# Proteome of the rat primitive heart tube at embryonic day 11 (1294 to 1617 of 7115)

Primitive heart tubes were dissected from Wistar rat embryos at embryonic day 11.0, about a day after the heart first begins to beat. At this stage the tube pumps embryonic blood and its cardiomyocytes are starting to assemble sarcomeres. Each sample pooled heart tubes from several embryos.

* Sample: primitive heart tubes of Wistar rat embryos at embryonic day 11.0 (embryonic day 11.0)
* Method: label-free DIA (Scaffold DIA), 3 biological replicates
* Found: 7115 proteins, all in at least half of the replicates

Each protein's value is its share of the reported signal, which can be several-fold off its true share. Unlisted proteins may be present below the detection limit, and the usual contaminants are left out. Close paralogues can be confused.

rank	gene_name	protein_id	protein_name	amount (ppm)
1294	Dysf	A0A0G2K7B6	Dysferlin	78
1295	Ppp5c	P53042	Serine/threonine-protein phosphatase 5	78
1296	Get3	G3V9T7	ATPase Get3	78
1297	Paip1	A0A0G2JVP5	Poly(A)-binding protein-interacting protein 1	77
1298	Capza1	B2GUZ5	F-actin-capping protein subunit alpha-1	77
1299	Dld	Q6P6R2	Dihydrolipoyl dehydrogenase, mitochondrial	77
1300	Mtus1	Q6IMY1	Microtubule-associated tumor suppressor 1 homolog	77
1301	Igf2	P01346	Insulin-like growth factor 2	77
1302	Arid3a	B5DEX9	AT-rich interaction domain 3A	77
1303	Arl1	P61212	ADP-ribosylation factor-like protein 1	77
1304	Rpl19	P84100	Large ribosomal subunit protein eL19	77
1305	Ftl1	P02793	Ferritin light chain 1	77
1306	Myh11	Q63862	Myosin-11	77
1307	Rpl23a	P62752	Large ribosomal subunit protein uL23	76
1308	Rad21	Q4KLH7	RAD21 cohesin complex component	76
1309	Lsm12	D4A8G0	LSM12 homolog	76
1310	Snrpb2	B5DEQ4	RCG27500, isoform CRA_c	76
1311	Ubxn1	Q499N6	UBX domain-containing protein 1	76
1312	Dnajc3	Q9R0T3	DnaJ homolog subfamily C member 3	76
1313	Picalm	O55012	Phosphatidylinositol-binding clathrin assembly protein	76
1314	Eif2b4	Q63186	Translation initiation factor eIF2B subunit delta	76
1315	Gnl3	Q811S9	Guanine nucleotide-binding protein-like 3	76
1316	Sf3a3	Q4KLI7	Splicing factor 3a, subunit 3	75
1317	Rock2	Q62868	Rho-associated protein kinase 2	75
1318	Ctsl	P07154	Procathepsin L	75
1319	Rcn2	Q62703	Reticulocalbin-2	75
1320	Akap1	O88884	A-kinase anchor protein 1, mitochondrial	75
1321	Gys1	A2RRU1	Glycogen [starch] synthase, muscle	75
1322	Rtf1	D3ZLH8	Rtf1, Paf1/RNA polymerase II complex component, homolog (S. cerevisiae)	75
1323	Clpb	Q9WTT2	Mitochondrial disaggregase	74
1324	Plcg1	P10686	1-phosphatidylinositol 4,5-bisphosphate phosphodiesterase gamma-1	74
1325	Edf1	P69736	Endothelial differentiation-related factor 1	74
1326	Dis3	F7EPZ4	DIS3 homolog, exosome endoribonuclease and 3'-5' exoribonuclease	74
1327	Itga5	A0A0G2K1E2	Integrin alpha 5 (Mapped)	74
1328	Vsnl1	P62762	Visinin-like protein 1	74
1329	Enah	A0A0G2K6I4	ENAH, actin regulator	74
1330	Wbp2	Q8R478	WW domain-binding protein 2	74
1331	Pfkm	P47858	ATP-dependent 6-phosphofructokinase, muscle type	74
1332	Nup188	F1LRC6	Nucleoporin 188	74
1333	P4ha1	P54001	Prolyl 4-hydroxylase subunit alpha-1	74
1334	Csnk1a1	P97633	Casein kinase I isoform alpha	74
1335	Cpsf3	G3V6W7	Cleavage and polyadenylation specificity factor 3, isoform CRA_a	74
1336	Agps	Q9EQR2	Alkyldihydroxyacetonephosphate synthase, peroxisomal	74
1337	Anxa11	Q5XI77	Annexin	74
1338	Ctsz	Q9R1T3	Cathepsin Z	73
1339	Cope	G3V8Q1	Coatomer subunit epsilon	73
1340	Cpd	Q9JHW1	Carboxypeptidase D	73
1341	Strn	P70483	Striatin	73
1342	Cd59	P27274	CD59 glycoprotein	73
1343	Ylpm1	P0CB49	YLP motif-containing protein 1	73
1344	Cmpk1	Q4KM73	UMP-CMP kinase	73
1345	Plod2	Q811A3	Procollagen-lysine,2-oxoglutarate 5-dioxygenase 2	73
1346	Ppp1cc	P63088	Serine/threonine-protein phosphatase PP1-gamma catalytic subunit	73
1347	Serpinc1	Q5M7T5	Antithrombin-III	73
1348	Ncapg	D3ZD72	Non-SMC condensin I complex, subunit G	73
1349	Mia3	A0A0G2JVM2	MIA SH3 domain ER export factor 3	73
1350	Prps1	P60892	Ribose-phosphate pyrophosphokinase 1	72
1351	Zcchc3	D3ZZ10	Zinc finger CCHC-type containing 3	72
1352	Ubr5	Q62671	E3 ubiquitin-protein ligase UBR5	72
1353	Slmap	P0C219	Sarcolemmal membrane-associated protein	72
1354	Pck2	F1LQJ7	Phosphoenolpyruvate carboxykinase (GTP)	72
1355	Utp14a	D3ZZY2	UTP14A small subunit processome component	72
1356	Hdac2	F7ENH8	Histone deacetylase 2	72
1357	Nudt21	Q4KM65	Cleavage and polyadenylation specificity factor subunit 5	72
1358	Pak4	B5DF62	Non-specific serine/threonine protein kinase	72
1359	Frem2	D3ZG74	FRAS1-related extracellular matrix 2	72
1360	Rab5c	B0BNK1	RAB5C, member RAS oncogene family	71
1361	Prpf4	D4A7J8	PRP4 pre-mRNA processing factor 4 homolog (Yeast)	71
1362	Timm50	D3ZJX5	Mitochondrial import inner membrane translocase subunit TIM50	71
1363	Kntc1	D3ZVJ3	Kinetochore associated 1 (Predicted)	71
1364	Nup160	D3ZBL6	Nucleoporin 160	71
1365	Rps15	P62845	Small ribosomal subunit protein uS19	71
1366	Suclg1	P13086	Succinate--CoA ligase [ADP/GDP-forming] subunit alpha, mitochondrial	71
1367	Blvra	P46844	Biliverdin reductase A	71
1368	Timm44	O35094	Mitochondrial import inner membrane translocase subunit TIM44	71
1369	Psme4	A0A0G2KAX0	Proteasome activator subunit 4	70
1370	Scrib	D3ZWS0	Scribble planar cell polarity protein	70
1371	Kif2a	Q9WV63	Kinesin-like protein KIF2A	70
1372	Ccar1	D4A2P1	Cell division cycle and apoptosis regulator 1	70
1373	Elp3	D4ACM1	Elongator complex protein 3	70
1374	Ascc3	F1LPQ2	Activating signal cointegrator 1 complex subunit 3	70
1375	Etl4	M0R5H1	Enhancer trap locus 4	70
1376	Mcmbp	B1H268	Mini-chromosome maintenance complex-binding protein	70
1377	Agrn	P25304	Agrin	70
1378	Vil1	B5DFA0	Villin-1	70
1379	Fen1	Q5XIP6	Flap endonuclease 1	70
1380	Usp39	B2GV41	Ubiquitin specific protease 39 (Predicted), isoform CRA_b	70
1381	Xpo4	D3ZQI6	Exportin 4	70
1382	Podxl	Q9WTQ2	Podocalyxin	70
1383	Metap2	P38062	Methionine aminopeptidase 2	70
1384	Cdc16	Q4V884	CDC16 cell division cycle 16 homolog (S. cerevisiae)	69
1385	Fam98a	Q5FWT1	Protein FAM98A	69
1386	Cyc1	D3ZFQ8	Cytochrome c-1	69
1387	Arid3b	D3ZGC2	AT rich interactive domain 3B (Bright like) (Predicted)	69
1388	Mrps22	Q0D2L2	Mitochondrial ribosomal protein S22	69
1389	Nup50	O08587	Nuclear pore complex protein Nup50	69
1390	Ddx50	D3ZG48	RNA helicase	69
1391	Sec63	A0A0G2JUJ9	SEC63 homolog, protein translocation regulator	69
1392	Tmed10	Q63584	Transmembrane emp24 domain-containing protein 10	69
1393	Sec23b	D3ZCT7	Protein transport protein SEC23	69
1394	Lsm3	D4A7U6	U6 snRNA-associated Sm-like protein LSm3	69
1395	Ubap2	A0A0G2JYI7	Ubiquitin-associated protein 2	69
1396	Usp24	F1LSM0	Ubiquitin-specific peptidase 24	68
1397	Lum	P51886	Lumican	68
1398	Rock1	Q63644	Rho-associated protein kinase 1	68
1399	Ctbp1	Q9Z2F5	C-terminal-binding protein 1	68
1400	Aoc1	P36633	Diamine oxidase [copper-containing]	68
1401	Rnf40	Q8CJB9	E3 ubiquitin-protein ligase BRE1B	68
1402	Sf3a2	Q6AXT8	Splicing factor 3A subunit 2	68
1403	Fam114a1	D4A777	Family with sequence similarity 114, member A1	68
1404	Nup88	O08658	Nuclear pore complex protein Nup88	68
1405	Bicd2	Q496Z1	BICD cargo adaptor 2	68
1406	Myh14	F1LNF0	Myosin heavy chain 14	67
1407	Lims1	C0KUC6	LIM and senescent cell antigen-like-containing domain protein	67
1408	Hmgn5	B4F777	High mobility group nucleosome-binding domain-containing protein 5	67
1409	LOC691695	M0R5I8	Similar to granzyme C	67
1410	Cotl1	B0BNA5	Coactosin-like protein	67
1411	Speg	Q63638	Striated muscle-specific serine/threonine-protein kinase	67
1412	Ncaph	D4A8M7	Condensin complex subunit 2	67
1413	Ppp4r3a	D4ABC4	Protein phosphatase 4, regulatory subunit 3A	67
1414	Arhgef7	O55043	Rho guanine nucleotide exchange factor 7	67
1415	Pnp	P85973	Purine nucleoside phosphorylase	67
1416	Cpsf2	D3Z9E6	Cleavage and polyadenylation specificity factor subunit 2	67
1417	Tmed7	D3ZTX0	Transmembrane emp24 domain-containing protein 7	67
1418	Nisch	Q4G017	Nischarin	67
1419	Noc2l	E9PTF3	Nucleolar complex protein 2 homolog	67
1420	Lbr	O08984	Delta(14)-sterol reductase LBR	66
1421	Polr2e	B0BNE2	DNA-directed RNA polymerases I, II, and III subunit RPABC1	66
1422	Echs1	P14604	Enoyl-CoA hydratase, mitochondrial	66
1423	Arpc5l	A1L108	Actin-related protein 2/3 complex subunit 5-like protein	66
1424	Ddx47	G3V727	RNA helicase	66
1425	Fbn1	G3V9M6	Fibrillin 1	66
1426	Acat2	Q5XI22	Acetyl-CoA acetyltransferase, cytosolic	66
1427	AABR07060872.1	F1LTN6	Ig-like domain-containing protein	66
1428	Fip1l1	Q5U317	Pre-mRNA 3'-end-processing factor FIP1	66
1429	Dap3	A0A0G2K264	Death-associated protein 3	66
1430	Esyt1	Q9Z1X1	Extended synaptotagmin-1	65
1431	Sphkap	P0C6C0	A-kinase anchor protein SPHKAP	65
1432	Ppme1	Q4FZT2	Protein phosphatase methylesterase 1	65
1433	Asph	A0A0G2K2B5	Aspartate-beta-hydroxylase	65
1434	Dnm2	P39052	Dynamin-2	65
1435	Hp1bp3	Q6P747	Heterochromatin protein 1-binding protein 3	65
1436	Exosc10	D4A1X2	Exosome complex component 10	65
1437	Nans	B1WC26	N-acetylneuraminate synthase	65
1438	Mtor	P42346	Serine/threonine-protein kinase mTOR	65
1439	Tsnax	Q9JHB5	Translin-associated protein X	65
1440	Gnas	Q63803	Guanine nucleotide-binding protein G(s) subunit alpha isoforms XLas	65
1441	Hnrnph3	D4ABK7	Heterogeneous nuclear ribonucleoprotein H3 (2H9) (Predicted), isoform CRA_c	65
1442	Ndufa12	F1LXA0	NADH dehydrogenase [ubiquinone] 1 alpha subcomplex subunit 12	65
1443	Vcam1	P29534	Vascular cell adhesion protein 1	65
1444	Zranb2	O35986	Zinc finger Ran-binding domain-containing protein 2	65
1445	Usp19	Q6J1Y9	Ubiquitin carboxyl-terminal hydrolase 19	65
1446	Atxn2	F1M049	Ataxin 2	65
1447	Hspa2	P14659	Heat shock-related 70 kDa protein 2	65
1448	Efl1	D3ZXJ5	Elongation factor-like GTPase 1	65
1449	Celf1	Q4QQT3	CUGBP Elav-like family member 1	65
1450	Dimt1	G3V7R8	rRNA adenine N(6)-methyltransferase	65
1451	Anapc7	D3ZIT4	Anaphase promoting complex subunit 7 (Predicted)	65
1452	Rpl9	P17077	Large ribosomal subunit protein uL6	64
1453	Wdhd1	D3ZN63	WD repeat and HMG-box DNA binding protein 1 (Predicted)	64
1454	Cast	P27321	Calpastatin	64
1455	Metap1	D3ZE72	Methionine aminopeptidase	64
1456	Ago2	Q9QZ81	Protein argonaute-2	64
1457	Nploc4	Q9ES54	Nuclear protein localization protein 4 homolog	64
1458	Emilin1	D3Z9E1	Elastin microfibril interfacer 1	64
1459	Capn6	O88501	Calpain-6	64
1460	Ero1a	Q8R4A1	ERO1-like protein alpha	64
1461	Slk	O08815	STE20-like serine/threonine-protein kinase	64
1462	Skiv2l	A0A0G2QC02	Ski2-like RNA helicase	64
1463	Uaca	D3ZGS5	Uveal autoantigen with coiled-coil domains and ankyrin repeats	64
1464	Sin3a	A0A0G2K3H5	SIN3 transcription regulator family member A	64
1465	Atad1	Q505J9	Outer mitochondrial transmembrane helix translocase	64
1466	Dock7	A0A0G2K3H2	Dedicator of cytokinesis 7	64
1467	Arf6	P62332	ADP-ribosylation factor 6	64
1468	Klhl31	D3ZLT6	Kelch-like family member 31	64
1469	Ptpa	B2RYQ2	Serine/threonine-protein phosphatase 2A activator	64
1470	Scp2	P11915	Sterol carrier protein 2	64
1471	Zfp706	A0A0G2K1A1	Zinc finger protein 706	64
1472	Crip2	P36201	Cysteine-rich protein 2	63
1473	Cul7	D3ZEF4	Cullin-7	63
1474	LOC100911101	D4AAU8	Leucine-rich repeat-containing 10 (Predicted)	63
1475	Gsk3b	P18266	Glycogen synthase kinase-3 beta	63
1476	Alcam	O35112	CD166 antigen	63
1477	Ppp1r3d	D3ZZ26	Protein phosphatase 1 regulatory subunit	63
1478	Erp29	P52555	Endoplasmic reticulum resident protein 29	63
1479	Tubg1	P83888	Tubulin gamma-1 chain	63
1480	Cbx1	D4A3T3	Chromobox 1	63
1481	Brd4	D3ZGX8	Bromodomain-containing 4	63
1482	Tbc1d15	F7EZ89	TBC1 domain family, member 15	63
1483	Eno3	P15429	Beta-enolase	63
1484	Arl2	O08697	ADP-ribosylation factor-like protein 2	63
1485	Mad1l1	D3ZIV3	Mitotic arrest deficient 1-like 1	63
1486	Nckap1	P55161	Nck-associated protein 1	63
1487	Anapc2	B2RYJ1	Anaphase-promoting complex subunit 2	63
1488	Acbd3	Q7TNY6	Golgi resident protein GCP60	63
1489	Cdk9	Q641Z4	Cyclin-dependent kinase 9	63
1490	Dicer1	E9PU15	Endoribonuclease Dicer	63
1491	Vta1	A0A096MKH2	Similar to RIKEN cDNA 1110059P08	62
1492	G6pdx	P05370	Glucose-6-phosphate 1-dehydrogenase	62
1493	Rnf20	D3ZYQ9	E3 ubiquitin protein ligase	62
1494	Thoc2	A0A0G2K8V3	THO complex subunit 2	62
1495	Aldoc	P09117	Fructose-bisphosphate aldolase C	62
1496	Dsg2	F1LYX9	Desmoglein 2	62
1497	Vps29	B2RZ78	Vacuolar protein sorting-associated protein 29	62
1498	Cdk11b	P46892	Cyclin-dependent kinase 11B	62
1499	Stat3	P52631	Signal transducer and activator of transcription 3	62
1500	Smarcb1	Q4KLI0	SWI/SNF-related matrix-associated actin-dependent regulator of chromatin subfamily B member 1	62
1501	Pacs1	O88588	Phosphofurin acidic cluster sorting protein 1	62
1502	Rbm5	B2GV05	RNA-binding protein 5	62
1503	Thbs1	A0A0G2JV24	Thrombospondin 1	62
1504	Rcn3	I6L9G5	Reticulocalbin-3	62
1505	Mtx2	Q5U1Z9	Metaxin 2	62
1506	Sumo1	Q5I0H3	Small ubiquitin-related modifier 1	62
1507	Rad50	Q9JIL8	DNA repair protein RAD50	62
1508	Hgs	Q9JJ50	Hepatocyte growth factor-regulated tyrosine kinase substrate	62
1509	Naa25	Q6QI44	N-alpha-acetyltransferase 25, NatB auxiliary subunit	62
1510	Uba3	Q99MI7	NEDD8-activating enzyme E1 catalytic subunit	62
1511	Akap12	Q5QD51	A-kinase anchor protein 12	61
1512	Copg2	D4ABY2	Coatomer subunit gamma-2	61
1513	Raver1	Q5XI28	Ribonucleoprotein PTB-binding 1	61
1514	Rbp4	P04916	Retinol-binding protein 4	61
1515	Osbp	D4A9D8	Oxysterol-binding protein	61
1516	Vps26b	B1WBS4	Similar to Vacuolar protein sorting 26 homolog (VPS26 protein homolog), isoform CRA_a	61
1517	Cops5	F7EUU4	COP9 signalosome subunit 5	61
1518	Gls	P13264	Glutaminase kidney isoform, mitochondrial	61
1519	Crmp1	Q62950	Dihydropyrimidinase-related protein 1	61
1520	Eif4g3	A0A0G2JY73	Eukaryotic translation initiation factor 4 gamma, 3	61
1521	Naa35	Q6DKG0	N-alpha-acetyltransferase 35, NatC auxiliary subunit	61
1522	Ddx24	Q6VEU8	RNA helicase	61
1523	Plg	Q01177	Plasminogen	61
1524	Map7d1	D4A644	MAP7 domain-containing 1	61
1525	Gpx4	P36970	Phospholipid hydroperoxide glutathione peroxidase	60
1526	Pdlim7	Q9Z1Z9	PDZ and LIM domain protein 7	60
1527	Anxa1	P07150	Annexin A1	60
1528	Cd9	P40241	CD9 antigen	60
1529	Eci1	P23965	Enoyl-CoA delta isomerase 1, mitochondrial	60
1530	Pacsin2	Q9QY17	Protein kinase C and casein kinase substrate in neurons 2 protein	60
1531	Dnaja3	A0A0G2K5E4	DnaJ heat shock protein family (Hsp40) member A3	60
1532	Custos	Q5I034	Protein CUSTOS	60
1533	Nemf	A0A0G2K9F2	NFACT-R_1 domain-containing protein	60
1534	Cacna2d2	Q8CFG6	Voltage-dependent calcium channel subunit alpha-2/delta-2	60
1535	Cpne1	D4A1R8	Copine-1	60
1536	Diablo	Q5RK17	Diablo homolog, mitochondrial	60
1537	Tpx2	D3ZA78	TPX2, microtubule nucleation factor	60
1538	Zmym4	D4A069	Zinc finger MYM-type-containing 4	60
1539	Bag3	Q5U2U8	BAG cochaperone 3	60
1540	Cops7b	D3ZU52	COP9 (Constitutive photomorphogenic) homolog, subunit 7b (Arabidopsis thaliana) (Predicted), isoform CRA_b	60
1541	Cox7a2l	D3ZYX8	Cytochrome c oxidase subunit 7A2-like	60
1542	Ctr9	G3V897	CTR9 homolog, Paf1/RNA polymerase II complex component	60
1543	Dync1li1	Q9QXU8	Cytoplasmic dynein 1 light intermediate chain 1	60
1544	Rab5a	M0RC99	Ras-related protein Rab-5A	60
1545	Atp6v1c1	Q5FVI6	V-type proton ATPase subunit C 1	60
1546	Cebpz	D3ZNU1	CCAAT/enhancer-binding protein zeta	59
1547	Copz1	D4A8T3	Coatomer subunit zeta	59
1548	Mdk	Q9R1S9	Midkine	59
1549	Aldh16a1	Q3T1L0	Aldehyde dehydrogenase family 16 member A1	59
1550	Nae1	Q9Z1A5	NEDD8-activating enzyme E1 regulatory subunit	59
1551	Arfip1	Q9JHU5	Arfaptin-1	59
1552	Wdr33	F1LT09	WD repeat domain 33	59
1553	Snrpc	D3ZCL3	U1 small nuclear ribonucleoprotein C	59
1554	Hspa14	Q6AYB4	Heat shock 70 kDa protein 14	59
1555	Carhsp1	Q9WU49	Calcium-regulated heat stable protein 1	59
1556	Isca1	Q80W96	Iron-sulfur cluster assembly 1 homolog, mitochondrial	59
1557	Cops3	Q68FW9	COP9 signalosome complex subunit 3	59
1558	Cstb	P01041	Cystatin-B	59
1559	Ltv1	Q68FR7	Protein LTV1 homolog	59
1560	Pelo	Q5XIP1	Protein pelota homolog	59
1561	Bop1	Q562C2	Ribosome biogenesis protein BOP1	59
1562	Fkbp1a	Q62658	Peptidyl-prolyl cis-trans isomerase FKBP1A	59
1563	Ufd1	Q9ES53	Ubiquitin recognition factor in ER-associated degradation protein 1	58
1564	Rap1a	P62836	Ras-related protein Rap-1A	58
1565	Vrk1	Q6AYA2	VRK serine/threonine kinase 1	58
1566	Ppp4r3b	D3ZCR4	Protein phosphatase 4, regulatory subunit 3B	58
1567	Colgalt1	B1H282	Collagen beta(1-O)galactosyltransferase 1	58
1568	Cops6	D3ZI16	COP9 signalosome complex subunit 6	58
1569	M0R7E6	M0R7E6	Arsenite-resistance protein 2	58
1570	Eloc	P83941	Elongin-C	58
1571	Hspa13	O35162	Heat shock 70 kDa protein 13	58
1572	Lama1	D4A409	Laminin subunit alpha 1	58
1573	Ltn1	F1M9Q3	E3 ubiquitin-protein ligase listerin	58
1574	Nek9	A0A0G2K8N9	NIMA-related kinase 9	58
1575	Plxnb2	D3ZQ57	Plexin B2	58
1576	Srpk1	A0A0U1RRU0	SRSF protein kinase 1	58
1577	Tbl3	Q5U2W5	Transducin beta-like protein 3	58
1578	Pcmt1	P22062	Protein-L-isoaspartate(D-aspartate) O-methyltransferase	58
1579	Ndufb9	B2RYW3	Complex I-B22	58
1580	Akap9	A0A0G2K548	A-kinase-anchoring protein 9	58
1581	Pdcd5	D4ADF5	Programmed cell death 5	57
1582	Etfdh	Q6UPE1	Electron transfer flavoprotein-ubiquinone oxidoreductase, mitochondrial	57
1583	Mvd	Q62967	Diphosphomevalonate decarboxylase	57
1584	Herc4	Q5PQN1	Probable E3 ubiquitin-protein ligase HERC4	57
1585	Nup85	Q4QQS8	Nuclear pore complex protein Nup85	57
1586	Ilk	Q99J82	Scaffold protein ILK	57
1587	Zpr1	D3ZWN1	Similar to zinc finger protein (Predicted)	57
1588	Epb41l3	Q9JMB3	Erythrocyte membrane protein band 4.1-like 3	57
1589	Gpkow	G3V8Z3	G patch domain and KOW motifs	57
1590	Psmd8	F1LMQ3	26S proteasome non-ATPase regulatory subunit 8	57
1591	Rbm26	D3ZRG7	RNA-binding motif protein 26	57
1592	Bcas2	B5DFM8	Pre-mRNA-splicing factor SPF27	57
1593	Fam49b	B2GUZ9	Fam49b protein	57
1594	Aarsd1	Q5XI97	Alanyl-tRNA editing protein Aarsd1	57
1595	Cavin1	P85125	Caveolae-associated protein 1	57
1596	Nup54	P70582	Nuclear pore complex protein Nup54	57
1597	Gatad2b	Q4V8E1	GATA zinc finger domain-containing 2B	57
1598	Cwf19l1	D3Z863	CWF19-like 1, cell cycle control (S. pombe) (Predicted)	57
1599	Dhodh	Q63707	Dihydroorotate dehydrogenase (quinone), mitochondrial	57
1600	Kidins220	Q9EQG6	Kinase D-interacting substrate of 220 kDa	57
1601	Pdcd10	Q6NX65	Programmed cell death protein 10	57
1602	Acaa1b	P07871	3-ketoacyl-CoA thiolase B, peroxisomal	57
1603	Kif23	D4AAG4	Kinesin-like protein	57
1604	Aak1	P0C1X8	AP2-associated protein kinase 1	57
1605	Csnk2b	P67874	Casein kinase II subunit beta	57
1606	Ptbp2	Q66H20	Polypyrimidine tract-binding protein 2	57
1607	Alpk2	F1LTG2	Alpha-kinase 2	57
1608	Dbt	B2GV15	Dihydrolipoamide acetyltransferase component of pyruvate dehydrogenase complex	57
1609	Gpd2	P35571	Glycerol-3-phosphate dehydrogenase, mitochondrial	56
1610	Elac2	Q8CGS5	Zinc phosphodiesterase ELAC protein 2	56
1611	Ptpn23	O88902	Tyrosine-protein phosphatase non-receptor type 23	56
1612	Iqgap2	F1LW74	IQ motif-containing GTPase-activating protein 2	56
1613	Rab27a	P23640	Ras-related protein Rab-27A	56
1614	Kif2c	Q62909	Kinesin-like protein KIF2C	56
1615	Pfdn1	D3ZX38	Prefoldin 1 (Predicted)	56
1616	Pgrmc1	P70580	Membrane-associated progesterone receptor component 1	56
1617	Atp6v1h	A0A0G2K9J2	V-type proton ATPase subunit H	56